## SDH3 (Succinate dehydrogenase [ubiquinone] cytochrome b subunit, mitochondrial) in Saccharomyces cerevisiae

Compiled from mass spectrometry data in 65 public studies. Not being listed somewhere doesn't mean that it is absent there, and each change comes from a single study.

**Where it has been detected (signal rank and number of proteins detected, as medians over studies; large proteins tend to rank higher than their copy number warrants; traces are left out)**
* meiotic cells — #660 of 2600 (1 study)
* colonies — #740 of 2500 (1 study)
* cultured cells — #1300 of 3500 (48 studies, middle half 880 to 1900)

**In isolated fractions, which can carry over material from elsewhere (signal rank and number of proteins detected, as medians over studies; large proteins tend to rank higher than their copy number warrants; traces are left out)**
* cultured cells, mitochondria — #130 of 2800 (5 studies, 52 to 690)
* cultured cells, 3,000 g pellet — #500 of 3900 (1 study)
* cultured cells, 1,000 g pellet — #560 of 3900 (1 study)
* cultured cells, vacuolar membrane — #690 of 2600 (1 study)
* cultured cells, insoluble fraction — #830 of 3200 (1 study)

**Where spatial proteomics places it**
* mitochondrion — yeast cells

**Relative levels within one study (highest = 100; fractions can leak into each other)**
* fractions of cultured cells: 3,000 g pellet 100, 1,000 g pellet 75, 6,000 g pellet 24

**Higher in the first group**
* wild-type Saccharomyces cerevisiae cells grown in SCD medium; tunicamycin (4 h) vs untreated: 2.6x (n=4)
* wild-type Saccharomyces cerevisiae cells grown in SCD medium; rpn4 deletion vs wild type, both untreated: 2x (n=4)
* wild-type Saccharomyces cerevisiae cells grown in SCD medium; tunicamycin (4 h) vs untreated, in rpn4 deletion cells: 1.5x (n=4)
* Saccharomyces cerevisiae BY4741 cells grown in YPD; 41°C for 4 h vs 25°C, in wild-type: 1.6x (n=3)
* Saccharomyces cerevisiae whole-cell lysates from liquid culture; 48 h vs 24 h of growth, wild type: quantified only in WT 48 h (n=4)
* Saccharomyces cerevisiae BY4741 cells; 2 h glycerol at 37°C vs glucose, wild type: 2.8x (n=4)
* Saccharomyces cerevisiae cells; ethanol vs glucose as carbon source, wild type: 19x (n=4)
* baker's yeast cells; FAS2 promoter and 5' UTR swap vs wild type: 1.5x (n=4)
* whole cells of Saccharomyces cerevisiae strain BY4741; oleate vs glucose as carbon source: 4.2x (n=4)

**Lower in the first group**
* Saccharomyces cerevisiae chemostat cultures at dilution rate 0.2 per hour; nitrogen limitation (C/N 30) vs carbon limitation: 1.6x (n=2)
* Saccharomyces cerevisiae chemostat cultures at dilution rate 0.2 per hour; nitrogen limitation (C/N 50) vs carbon limitation: 2.8x (n=2)
* Saccharomyces cerevisiae chemostat cultures at dilution rate 0.2 per hour; nitrogen limitation (C/N 115) vs carbon limitation: 4.2x (n=2)
* Saccharomyces cerevisiae cells; 37 °C for 60 min vs 25 °C, Hsf1-depleted Msn2/4-deleted cells: 1.9x (n=3)
* Saccharomyces cerevisiae cells; Hsf1 depletion with Msn2/Msn4 deletion vs wild type, at 37 °C for 60 min: 1.8x (n=3)
* Saccharomyces cerevisiae cells; 2 h recovery vs YPE growth, wild type: 2.1x (n=3)
* Saccharomyces cerevisiae cells grown on synthetic minimal glucose medium for 24 h; PMR1 deletion vs wild type: 1.3x (n=3)

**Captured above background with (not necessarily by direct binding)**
* Protein A affinity purifications from Saccharomyces cerevisiae mitochondria; Mic60-PA pull-down vs untagged wild-type control: 35x (n=4)
* Psd1-His containing complexes from mitochondria of Saccharomyces cerevisiae; Psd1-His vs untagged wild type: 9.5x (n=4)

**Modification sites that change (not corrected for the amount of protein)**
* S47 phosphorylation (P33421): Saccharomyces cerevisiae wild-type cells grown in synthetic dextrose complete medium; nitrogen starvation vs exponential growth, wild type: 2.2x lower (n=6)